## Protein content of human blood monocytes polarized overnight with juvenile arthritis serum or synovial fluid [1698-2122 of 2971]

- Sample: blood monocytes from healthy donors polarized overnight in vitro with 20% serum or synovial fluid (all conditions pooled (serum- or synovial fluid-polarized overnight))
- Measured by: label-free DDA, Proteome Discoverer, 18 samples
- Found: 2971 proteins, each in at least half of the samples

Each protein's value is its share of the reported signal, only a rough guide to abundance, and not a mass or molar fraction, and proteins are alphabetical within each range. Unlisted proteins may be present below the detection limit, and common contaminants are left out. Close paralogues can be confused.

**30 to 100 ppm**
Complex I assembly factor ACAD9, mitochondrial (ACAD9); Arf-GAP with coiled-coil, ANK repeat and PH domain-containing protein 2 (ACAP2); ADP-dependent glucokinase (ADPGK); ADP-ribosylhydrolase ARH3 (ADPRS); AP-1 complex subunit sigma-2 (AP1S2); Apoptotic protease-activating factor 1 (APAF1); DNA dC->dU-editing enzyme APOBEC-3A (APOBEC3A); Golgi-resident adenosine 3',5'-bisphosphate 3'-phosphatase (BPNT2); BRI3-binding protein (BRI3BP); C4b-binding protein beta chain (C4BPB); Calpastatin (CAST); Coiled-coil domain-containing protein 93 (CCDC93); Centrosomal protein of 170 kDa (CEP170); Charged multivesicular body protein 6 (CHMP6); C-type lectin domain family 5 member A (CLEC5A); Coatomer subunit gamma-2 (COPG2); Cold shock domain-containing protein E1 (CSDE1); Catenin delta-1 (CTNND1); Deoxycytidine kinase (DCK); Protein diaphanous homolog 2 (DIAPH2); DnaJ homolog subfamily B member 1 (DNAJB1); DnaJ homolog subfamily C member 7 (DNAJC7); DnaJ homolog subfamily C member 9 (DNAJC9); 5-hydroxymethyl-dUMP N-hydrolase (DNPH1).
Dipeptidyl peptidase 2 (DPP7); Eukaryotic translation initiation factor 3 subunit M (EIF3M); Very long chain fatty acid elongase 1 (ELOVL1); Endoplasmic reticulum aminopeptidase 2 (ERAP2); Erlin-1 (ERLIN1); Extended synaptotagmin-2 (ESYT2); Low affinity immunoglobulin gamma Fc region receptor III-A (FCGR3A); Gamma-glutamylcyclotransferase (GGCT); ARF GTPase-activating protein GIT2 (GIT2); Mannose-1-phosphate guanylyltransferase catalytic subunit beta (GMPPB); COP9 signalosome complex subunit 1 (GPS1); HLA class II histocompatibility antigen, DP alpha 1 chain (HLA-DPA1); Integrin alpha-6 (ITGA6); Galectin-3-binding protein (LGALS3BP); LIM domain-containing protein 2 (LIMD2); Lipoma-preferred partner (LPP); U6 snRNA-associated Sm-like protein LSm5 (LSM5); MAP kinase-activated protein kinase 3 (MAPKAPK3); Metastasis-associated protein MTA2 (MTA2); Mitochondrial carrier homolog 2 (MTCH2); Interferon-induced GTP-binding protein Mx2 (MX2); N-alpha-acetyltransferase 15, NatA auxiliary subunit (NAA15); Baculoviral IAP repeat-containing protein 1 (NAIP); Nucleosome assembly protein 1-like 1 (NAP1L1).
NADH dehydrogenase [ubiquinone] 1 beta subcomplex subunit 8, mitochondrial (NDUFB8); Serine/threonine-protein kinase Nek9 (NEK9); Nucleolar and coiled-body phosphoprotein 1 (NOLC1); BOS complex subunit NOMO2 (NOMO2); Ribosyldihydronicotinamide dehydrogenase [quinone] (NQO2); Nuclear pore complex protein Nup50 (NUP50); Programmed cell death protein 4 (PDCD4); Prefoldin subunit 6 (PFDN6); Membrane-associated progesterone receptor component 1 (PGRMC1); PHD finger-like domain-containing protein 5A (PHF5A); 14 kDa phosphohistidine phosphatase (PHPT1); Phospholipase A-2-activating protein (PLAA); Phospholipid scramblase 1 (PLSCR1); Serine/threonine-protein phosphatase 2A 55 kDa regulatory subunit B alpha isoform (PPP2R2A); U4/U6 small nuclear ribonucleoprotein Prp3 (PRPF3); Ras-related protein Rab-13 (RAB13); Ras-related protein Rab-35 (RAB35); Ras-related protein Rab-44 (RAB44); Regulator of G-protein signaling 14 (RGS14); Chaperone Ric-8A (RIC8A); U1 small nuclear ribonucleoprotein C (SNRPC); Small nuclear ribonucleoprotein F (SNRPF); Stabilin-1 (STAB1); Surfeit locus protein 4 (SURF4).
Transcription elongation regulator 1 (TCERG1); Transcription factor A, mitochondrial (TFAM); Trans-Golgi network integral membrane protein 2 (TGOLN2); Lamina-associated polypeptide 2, isoform alpha (TMPO); Thiol S-methyltransferase TMT1A (TMT1A); Tumor susceptibility gene 101 protein (TSG101); Ubiquitin-like domain-containing CTD phosphatase 1 (UBLCP1); E3 ubiquitin-protein ligase UBR4 (UBR4); Ubiquitin carboxyl-terminal hydrolase isozyme L5 (UCHL5); Ubiquitin-fold modifier-conjugating enzyme 1 (UFC1); Protein unc-45 homolog A (UNC45A); Cytochrome b-c1 complex subunit 9 (UQCR10); Uroporphyrinogen decarboxylase (UROD); Vesicle-associated membrane protein-associated protein B/C (VAPB); Wings apart-like protein homolog (WAPL); Exportin-7 (XPO7); Zinc finger CCCH-type antiviral protein 1 (ZC3HAV1).

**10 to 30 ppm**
Palmitoyl-protein thioesterase ABHD10, mitochondrial (ABHD10); Peroxisomal acyl-coenzyme A oxidase 1 (ACOX1); Actin-like protein 6A (ACTL6A); Adhesion G protein-coupled receptor E2 (ADGRE2); Proteasomal ubiquitin receptor ADRM1 (ADRM1); Mitochondrial inner membrane m-AAA protease component AFG3L2 (AFG3L2); Afamin (AFM); Adenosylhomocysteinase 3 (AHCYL2); Aldehyde dehydrogenase family 3 member A2 (ALDH3A2); Aldehyde dehydrogenase family 3 member B1 (ALDH3B1); Delta-1-pyrroline-5-carboxylate dehydrogenase, mitochondrial (ALDH4A1); AP-2 complex subunit alpha-2 (AP2A2).
AP-3 complex subunit sigma-1 (AP3S1); DCC-interacting protein 13-alpha (APPL1); ADP-ribosylation factor GTPase-activating protein 2 (ARFGAP2); Rho GTPase-activating protein 9 (ARHGAP9); AT-rich interactive domain-containing protein 1A (ARID1A); Aspartyl/asparaginyl beta-hydroxylase (ASPH); Endoplasmic reticulum transmembrane helix translocase (ATP13A1); Polyamine-transporting ATPase 13A3 (ATP13A3); Attractin (ATRN); Ataxin-10 (ATXN10); Zinc-alpha-2-glycoprotein (AZGP1); BRISC and BRCA1-A complex member 1 (BABAM1).
B-cell lymphoma/leukemia 10 (BCL10); Protein bicaudal D homolog 2 (BICD2); Bleomycin hydrolase (BLMH); 3'(2'),5'-bisphosphate nucleotidase 1 (BPNT1); UPF0729 protein C18orf32 (C18orf32); Complement C4-A (C4A); Calumenin (CALU); Calcium/calmodulin-dependent protein kinase type 1 (CAMK1); Caspase-8 (CASP8); Coiled-coil and C2 domain-containing protein 1A (CC2D1A); Coiled-coil domain-containing protein 124 (CCDC124); Coiled-coil domain-containing protein 22 (CCDC22).
PAT complex subunit CCDC47 (CCDC47); C-C motif chemokine 2 (CCL2); Scavenger receptor cysteine-rich type 1 protein M130 (CD163); CD226 antigen (CD226); CD2-associated protein (CD2AP); CMRF35-like molecule 1 (CD300LF); Myeloid cell surface antigen CD33 (CD33); Leukocyte surface antigen CD53 (CD53); CDKN2A-interacting protein (CDKN2AIP); Chromodomain-helicase-DNA-binding protein 4 (CHD4); Calcium homeostasis endoplasmic reticulum protein (CHERP); Charged multivesicular body protein 2b (CHMP2B).
Charged multivesicular body protein 3 (CHMP3); Cysteine and histidine-rich domain-containing protein 1 (CHORDC1); Cytosolic iron-sulfur assembly component 2B (CIAO2B); CDGSH iron-sulfur domain-containing protein 2 (CISD2); Putative lipid scramblase CLPTM1 (CLPTM1); N-acylneuraminate cytidylyltransferase (CMAS); CKLF-like MARVEL transmembrane domain-containing protein 5 (CMTM5); CCR4-NOT transcription complex subunit 1 (CNOT1); Bifunctional coenzyme A synthase (COASY); COMM domain-containing protein 3 (COMMD3); COMM domain-containing protein 9 (COMMD9); COP9 signalosome complex subunit 8 (COPS8).
Cytochrome c oxidase subunit 7C, mitochondrial (COX7C); Cystatin-C (CST3); Cleavage stimulation factor subunit 2 (CSTF2); CTP synthase 1 (CTPS1); Protein CutA (CUTA); NADH-cytochrome b5 reductase 1 (CYB5R1); Aspartate--tRNA ligase, mitochondrial (DARS2); dCTP pyrophosphatase 1 (DCTPP1); Probable ATP-dependent RNA helicase DDX23 (DDX23); Differentially expressed in FDCP 6 homolog (DEF6); Deoxyribose-phosphate aldolase (DERA); Diablo IAP-binding mitochondrial protein (DIABLO).
DnaJ homolog subfamily C member 5 (DNAJC5); Dedicator of cytokinesis protein 10 (DOCK10); Docking protein 1 (DOK1); Dr1-associated corepressor (DRAP1); Developmentally-regulated GTP-binding protein 1 (DRG1); Thymidylate kinase (DTYMK); Cytoplasmic dynein 1 light intermediate chain 2 (DYNC1LI2); Eukaryotic translation initiation factor 1 (EIF1); Interferon-induced, double-stranded RNA-activated protein kinase (EIF2AK2); EMILIN-1 (EMILIN1); Erbin (ERBIN); Endoplasmic reticulum-Golgi intermediate compartment protein 1 (ERGIC1).
Exocyst complex component 3 (EXOC3); Coagulation factor X (F10); Protein FAM114A2 (FAM114A2); Protein FAM3C (FAM3C); Protein FAM50A (FAM50A); Protein FAM98B (FAM98B); Phenylalanine--tRNA ligase alpha subunit (FARSA); Tyrosine-protein kinase Fes/Fps (FES); N-formyl peptide receptor 2 (FPR2); Ferritin light chain (FTL); Gamma-aminobutyric acid receptor-associated protein-like 2 (GABARAPL2); Cyclin-G-associated kinase (GAK).
Glutamine amidotransferase-like class 1 domain-containing protein 1 (GATD1); Glutamate--cysteine ligase catalytic subunit (GCLC); Glutamine--fructose-6-phosphate aminotransferase [isomerizing] 1 (GFPT1); GDP-L-fucose synthase (GFUS); Growth hormone-inducible transmembrane protein (GHITM); Glycolipid transfer protein (GLTP); Cytokine-like nuclear factor N-PAC (GLYR1); Mannose-1-phosphate guanylyltransferase regulatory subunit alpha (GMPPA); GMP reductase 2 (GMPR2); Guanine nucleotide-binding protein G(i) subunit alpha-3 (GNAI3); Guanine nucleotide-binding protein subunit beta-4 (GNB4); Golgi phosphoprotein 3 (GOLPH3).
EKC/KEOPS complex subunit GON7 (GON7); Gasdermin-D (GSDMD); Histone acetyltransferase type B catalytic subunit (HAT1); HBS1-like protein (HBS1L); Hepatoma-derived growth factor-related protein 2 (HDGFL2); Haloacid dehalogenase-like hydrolase domain-containing 5 (HDHD5); Beta-hexosaminidase subunit alpha (HEXA); Protein HIDE1 (HIDE1); HLA class II histocompatibility antigen, DP beta 1 chain (HLA-DPB1); Hydroxymethylglutaryl-CoA lyase, mitochondrial (HMGCL); Heme oxygenase 2 (HMOX2); Protein Hook homolog 3 (HOOK3).
HCLS1-binding protein 3 (HS1BP3); 17S U2 SnRNP complex component HTATSF1 (HTATSF1); Huntingtin-interacting protein K (HYPK); Isoamyl acetate-hydrolyzing esterase 1 homolog (IAH1); Insulin-degrading enzyme (IDE); Interferon-induced protein with tetratricopeptide repeats 3 (IFIT3); Immunoglobulin-binding protein 1 (IGBP1); Insulin-like growth factor 2 mRNA-binding protein 2 (IGF2BP2); Protein Red (IK); Interleukin-18 (IL18); Inositol monophosphatase 2 (IMPA2); Importin-9 (IPO9).
Interferon regulatory factor 2-binding protein 2 (IRF2BP2); Isochorismatase domain-containing protein 1 (ISOC1); Immunoglobulin J chain (JCHAIN); Alpha-ketoglutarate dehydrogenase component 4 (KGD4); Uncharacterized protein KIAA0513 (KIAA0513); Kinesin-like protein KIF2A (KIF2A); Importin subunit alpha-4 (KPNA3); Importin subunit alpha-7 (KPNA6); Ragulator complex protein LAMTOR3 (LAMTOR3); La-related protein 1 (LARP1); LEM domain-containing protein 2 (LEMD2); Leukocyte immunoglobulin-like receptor subfamily B member 2 (LILRB2).
Prelamin-A/C (LMNA); Leucyl-cystinyl aminopeptidase (LNPEP); Apolipoprotein(a) (LPA); Leucine-rich alpha-2-glycoprotein (LRG1); Leukocyte-specific transcript 1 protein (LST1); Leukotriene B4 receptor 1 (LTB4R); Luc7-like protein 3 (LUC7L3); Dolichyl-diphosphooligosaccharide--protein glycosyltransferase subunit MAGT1 (MAGT1); Dual specificity mitogen-activated protein kinase kinase 2 (MAP2K2); Methyl-CpG-binding domain protein 2 (MBD2); Membrane-bound acylglycerophosphatidylinositol O-acyltransferase MBOAT7 (MBOAT7); Mast cell-expressed membrane protein 1 (MCEMP1).
DNA replication licensing factor MCM3 (MCM3); Mapk-regulated corepressor-interacting protein 1 (MCRIP1); Malignant T-cell-amplified sequence 1 (MCTS1); Methyl-CpG-binding protein 2 (MECP2); Monoglyceride lipase (MGLL); Microsomal glutathione S-transferase 1 (MGST1); Transport and Golgi organization protein 1 homolog (MIA3); MICOS complex subunit MIC13 (MICOS13); Migration and invasion enhancer 1 (MIEN1); Protein MIX23 (MIX23); MOB-like protein phocein (MOB4); Exosome RNA helicase MTR4 (MTREX).
Protein MTSS 1 (MTSS1); MYG1 exonuclease (MYG1); N-alpha-acetyltransferase 10 (NAA10); NAD kinase (NADK); Gamma-soluble NSF attachment protein (NAPG); Nuclear cap-binding protein subunit 1 (NCBP1); Neutral cholesterol ester hydrolase 1 (NCEH1); NADH dehydrogenase [ubiquinone] 1 alpha subcomplex subunit 13 (NDUFA13); NADH dehydrogenase [ubiquinone] 1 alpha subcomplex subunit 2 (NDUFA2); NADH dehydrogenase [ubiquinone] 1 beta subcomplex subunit 11, mitochondrial (NDUFB11); NADH dehydrogenase [ubiquinone] 1 beta subcomplex subunit 7 (NDUFB7); NADH dehydrogenase [ubiquinone] iron-sulfur protein 2, mitochondrial (NDUFS2).
NADH dehydrogenase [ubiquinone] iron-sulfur protein 4, mitochondrial (NDUFS4); NADH dehydrogenase [ubiquinone] iron-sulfur protein 5 (NDUFS5); NADH dehydrogenase [ubiquinone] iron-sulfur protein 6, mitochondrial (NDUFS6); NADH dehydrogenase [ubiquinone] flavoprotein 3, mitochondrial (NDUFV3); Neudesin (NENF); Nuclear transcription factor Y subunit beta (NFYB); H/ACA ribonucleoprotein complex subunit 2 (NHP2); Nuclear receptor-binding protein (NRBP1); RNA cytosine C(5)-methyltransferase NSUN2 (NSUN2); Nuclear pore complex protein Nup155 (NUP155); Alpha-1-acid glycoprotein 2 (ORM2); Oxysterol-binding protein-related protein 8 (OSBPL8).
Inactive ubiquitin thioesterase OTULINL (OTULINL); Succinyl-CoA:3-ketoacid coenzyme A transferase 1, mitochondrial (OXCT1); Immunoglobulin delta heavy chain (P0DOX3); Polyadenylate-binding protein 4 (PABPC4); Platelet-activating factor acetylhydrolase IB subunit alpha1 (PAFAH1B3); Polyadenylate-binding protein-interacting protein 1 (PAIP1); Serine/threonine-protein kinase PAK 1 (PAK1); Protein mono-ADP-ribosyltransferase PARP4 (PARP4); Protein PBDC1 (PBDC1); Peflin (PEF1); Peroxisomal membrane protein 11B (PEX11B); Platelet factor 4 variant (PF4V1).
Prefoldin subunit 4 (PFDN4); Glycerol-3-phosphate phosphatase (PGP); Membrane-associated progesterone receptor component 2 (PGRMC2); Peptidyl-prolyl cis-trans isomerase NIMA-interacting 1 (PIN1); Plectin (PLEC); Pleckstrin homology domain-containing family F member 2 (PLEKHF2); DNA-directed RNA polymerase II subunit RPB1 (POLR2A); Peptidyl-prolyl cis-trans isomerase H (PPIH); Protein phosphatase 1A (PPM1A); Protein phosphatase 1B (PPM1B); Protein phosphatase 1 regulatory subunit 12C (PPP1R12C); Protein phosphatase 1 regulatory subunit 14B (PPP1R14B).
Serine/threonine-protein phosphatase 2A 56 kDa regulatory subunit alpha isoform (PPP2R5A); Serine/threonine-protein phosphatase 2B catalytic subunit beta isoform (PPP3CB); Serine/threonine-protein phosphatase 4 catalytic subunit (PPP4C); Serine/threonine-protein phosphatase 4 regulatory subunit 1 (PPP4R1); Serine/threonine-protein phosphatase 4 regulatory subunit 2 (PPP4R2); Serine/threonine-protein phosphatase 6 regulatory subunit 3 (PPP6R3); Protein arginine N-methyltransferase 5 (PRMT5); Serine/threonine-protein kinase PRP4 homolog (PRP4K); U4/U6 small nuclear ribonucleoprotein Prp31 (PRPF31); Pre-mRNA-processing factor 6 (PRPF6); Phosphoribosyl pyrophosphate synthase-associated protein 2 (PRPSAP2); PC4 and SFRS1-interacting protein (PSIP1).
26S proteasome non-ATPase regulatory subunit 5 (PSMD5); Polypyrimidine tract-binding protein 3 (PTBP3); Prostaglandin G/H synthase 1 (PTGS1); Putative peptidyl-tRNA hydrolase PTRHD1 (PTRHD1); Pseudouridine-5'-phosphatase (PUDP); Transcriptional activator protein Pur-alpha (PURA); Dihydropteridine reductase (QDPR); Ras-related protein Rab-21 (RAB21); Rab3 GTPase-activating protein non-catalytic subunit (RAB3GAP2); Ras-related protein Rab-5B (RAB5B); Rab GTPase-binding effector protein 2 (RABEP2); Rab-like protein 6 (RABL6).
Ras-related protein Ral-B (RALB); Ran-binding protein 3 (RANBP3); RAS protein activator like-3 (RASAL3); Ras association domain-containing protein 2 (RASSF2); RNA-binding protein 10 (RBM10); Splicing factor 45 (RBM17); RNA-binding motif, single-stranded-interacting protein 1 (RBMS1); Retinol dehydrogenase 11 (RDH11); Proto-oncogene c-Rel (REL); N-acylglucosamine 2-epimerase (RENBP); Raftlin (RFTN1); Regulator of G-protein signaling 19 (RGS19).
GTP-binding protein Rheb (RHEB); E3 ubiquitin-protein ligase BRE1B (RNF40); Large ribosomal subunit protein eL37 (RPL37); Large ribosomal subunit protein eL43 (RPL37A); Ribosomal protein S6 kinase alpha-4 (RPS6KA4); Ras-related protein R-Ras (RRAS); Ribosomal L1 domain-containing protein 1 (RSL1D1); U4/U6.U5 tri-snRNP-associated protein 1 (SART1); Signal peptidase complex catalytic subunit SEC11A (SEC11A); Protein transport protein Sec16A (SEC16A); Semaphorin-6B (SEMA6B); Septin-11 (SEPTIN11).
Corticosteroid-binding globulin (SERPINA6); Splicing factor 3B subunit 4 (SF3B4); Splicing factor 3B subunit 5 (SF3B5); Sideroflexin-1 (SFXN1); Sphingosine-1-phosphate lyase 1 (SGPL1); Superkiller complex protein 8 (SKIC8); SLAIN motif-containing protein 2 (SLAIN2); Neutral amino acid transporter B(0) (SLC1A5); SLC35A4 upstream open reading frame protein (SLC35A4); SRA stem-loop-interacting RNA-binding protein, mitochondrial (SLIRP); SAFB-like transcription modulator (SLTM); Structural maintenance of chromosomes flexible hinge domain-containing protein 1 (SMCHD1).
SNW domain-containing protein 1 (SNW1); Sorting nexin-12 (SNX12); Sorting nexin-18 (SNX18); SLIT-ROBO Rho GTPase-activating protein 2 (SRGAP2); Spermidine synthase (SRM); Double-stranded RNA-binding protein Staufen homolog 1 (STAU1); Striatin (STRN); Syntaxin-4 (STX4); SUZ RNA-binding domain-containing (SZRD1); Antigen peptide transporter 2 (TAP2); TBC1 domain family member 10B (TBC1D10B); TBC1 domain family member 5 (TBC1D5).
Transforming growth factor beta-1 proprotein (TGFB1); Transforming growth factor beta-1-induced transcript 1 protein (TGFB1I1); Transforming growth factor-beta-induced protein ig-h3 (TGFBI); THUMP domain-containing protein 1 (THUMPD1); Mitochondrial import inner membrane translocase subunit TIM44 (TIMM44); Mitochondrial import inner membrane translocase subunit TIM50 (TIMM50); Mitochondrial import inner membrane translocase subunit Tim8 A (TIMM8A); Toll-like receptor 8 (TLR8); Calcium load-activated calcium channel (TMCO1); Transmembrane emp24 domain-containing protein 1 (TMED1); Transmembrane emp24 domain-containing protein 4 (TMED4); TNFAIP3-interacting protein 1 (TNIP1).
Transportin-3 (TNPO3); Mitochondrial import receptor subunit TOM22 homolog (TOMM22); Torsin-4A (TOR4A); TNF receptor-associated factor 1 (TRAF1); TRAF3-interacting JNK-activating modulator (TRAF3IP3); Tubulin beta-6 chain (TUBB6); Alpha-taxilin (TXLNA); NEDD8-activating enzyme E1 catalytic subunit (UBA3); Ubiquitin-conjugating enzyme E2 D1 (UBE2D1); (E3-independent) E2 ubiquitin-conjugating enzyme (UBE2O); Ubiquilin-1 (UBQLN1); Ubiquilin-2 (UBQLN2).
UBX domain-containing protein 4 (UBXN4); Ubiquitin recognition factor in ER-associated degradation protein 1 (UFD1); Uridine 5'-monophosphate synthase (UMPS); Regulator of nonsense transcripts 1 (UPF1); Versican core protein (VCAN); Vacuolar protein sorting-associated protein 26B (VPS26B); Serine/threonine-protein kinase VRK1 (VRK1); V-set and immunoglobulin domain-containing protein 4 (VSIG4); Vacuolar protein sorting-associated protein VTA1 homolog (VTA1); Vesicle transport through interaction with t-SNAREs homolog 1B (VTI1B); WAS protein family homolog 2 (WASH2P); WASH complex subunit 3 (WASHC3).
WASH complex subunit 4 (WASHC4); WD repeat- and FYVE domain-containing protein 4 (WDFY4); Serine/threonine-protein kinase WNK1 (WNK1); Y-box-binding protein 3 (YBX3); Synaptobrevin homolog YKT6 (YKT6); YTH domain-containing protein 1 (YTHDC1); YTH domain-containing family protein 3 (YTHDF3); Zinc finger CCCH domain-containing protein 15 (ZC3H15); Zinc finger CCCH domain-containing protein 4 (ZC3H4); CAAX prenyl protease 1 homolog (ZMPSTE24); BUB3-interacting and GLEBS motif-containing protein ZNF207 (ZNF207); Zinc finger protein ZPR1 (ZPR1).